# Polyketide cyclase / dehydrase and lipid transport protein (DL4860W), Arabidopsis thaliana [F4JP95]

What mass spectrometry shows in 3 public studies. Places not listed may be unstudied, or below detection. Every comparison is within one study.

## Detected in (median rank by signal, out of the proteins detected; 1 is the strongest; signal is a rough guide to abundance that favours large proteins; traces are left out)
- seed [rank 1100 of 7800 (1 study)]
- whole plant [rank 2300 of 10000 (1 study)]
- seedling [rank 3600 of 6800 (1 study)]